== MGAL_10B017030 (Endonuclease/exonuclease/phosphatase domain-containing protein) in Mytilus galloprovincialis ==

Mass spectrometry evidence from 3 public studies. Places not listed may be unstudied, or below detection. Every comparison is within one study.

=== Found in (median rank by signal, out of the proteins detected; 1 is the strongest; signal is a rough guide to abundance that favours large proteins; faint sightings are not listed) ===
gill | no. 130 of 3600 (1 study)
hemocytes | no. 100 of 1100 (1 study)
oocytes | no. 1700 of 2700 (1 study)